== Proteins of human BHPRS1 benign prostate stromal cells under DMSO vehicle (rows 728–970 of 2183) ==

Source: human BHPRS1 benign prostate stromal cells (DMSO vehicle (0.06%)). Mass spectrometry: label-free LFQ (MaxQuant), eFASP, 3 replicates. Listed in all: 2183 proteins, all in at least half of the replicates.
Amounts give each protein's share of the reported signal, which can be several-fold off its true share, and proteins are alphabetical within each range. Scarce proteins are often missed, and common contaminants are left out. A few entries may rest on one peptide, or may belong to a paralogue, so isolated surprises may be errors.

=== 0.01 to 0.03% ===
ACAA2
ACADM
ACO2
ACSS2
ADAR
AHCYL1
AIMP1
AK2
AKR1C1
AP1G1
AP2M1
AP3B1
APRT
ARHGAP1
ARMC9
ARPC5
ATP1B3
ATP2B4
ATP5MG
ATP6V1B2
ATP6V1E1
BCLAF1
BLVRA
BLVRB
BMS1
BOLA2
CACYBP
CAMK2D
CAPRIN1
CARS1
CAST
CAT
CBR3
CBX3
CCAR2
CD151
CD81
CLDN11
CNP
COPS4
CORO1B
COX5A
CPD
CPNE1
CPNE3
CRTAP
CSDE1
CTPS1
CTSC
CYB5B
CYC1
CYCS
CYGB
DAD1
DBNL
DCTN1
DDX21
DDX39A
DEK
DLAT
DNAJA1
DNAJA2
DPP3
EBP
EDC4
EDF1
EFHD2
EFTUD2
EHD1
EIF3D
EIF3F
EIF3G
EIF3H
EIF4G2
EIF5
EIF5B
EPB41L2
ERLIN2
FABP5
FADS2
FAM98B
FARSB
FHL2
GLG1
GLOD4
GMPS
GNB2
GNG2
GNPDA1
GPX1
GRN
GSTM3
GTF2I
HGS
HLA-B
HMGCS1
HNRNPDL
HNRNPUL1
HPCAL1
HPRT1
HUWE1
IDI1
IFI16
IGF2BP2
IL6ST
ILK
KLC1
LAMB1
LAMC1
LARS1
LIMA1
LMAN1
LMAN2
LONP1
LRP1
MACF1
MANF
MAPK1
MAVS
MBOAT7
MRPL12
MTAP
MTDH
MTPN
MVD
MYDGF
MYL1
NAA15
NAP1L4
NAXE
NDUFS1
NIBAN2
NNT
NOP2
NOP58
NPLOC4
NSDHL
NSF
NUDT21
NUDT5
OAT
OGDH
PABPC4
PAFAH1B1
PAFAH1B3
PAK2
PALLD
PARVA
PCMT1
PDAP1
PDCD5
PDHB
PDLIM7
PEPD
PFKM
PICALM
PITRM1
PLAT
PLOD1
PNP
PPIF
PRPF19
PRPS1
PSAT1
PSMB2
PSMB3
PSMD14
PSMD4
PSMD7
PSMD8
PSME3
PTMS
PTPN1
PUF60
RAB10
RAB27B
RAB2A
RANGAP1
RBM8A
RDH11
RECQL
RNPEP
RPS24
RSL1D1
RTRAF
SAE1
SAFB
SAMHD1
SAR1A
SCD
SF3A1
SF3A3
SFXN1
SFXN3
SKP1
SLC16A3
SLC1A5
SLC25A13
SLC3A2
SLIRP
SNRPA
SNRPA1
SNRPD1
SRP14
SRPRB
SRRM2
SRRT
SRSF9
SSRP1
SUGT1
SUMF2
SUMO3
TARDBP
TECR
THY1
TM4SF1
TMED9
TMEM43
TMSB4X
TMX1
TOMM34
TOMM40
TOMM70
TPP2
TRIOBP
TSN
TWF1
TXLNA
UBAP2L
UBE2I
UBE2K
UBE2M
UCHL3
UPF1
UQCRQ
USO1
USP14
USP5
VAMP3
VAPB
VASP
VDAC3
VPS29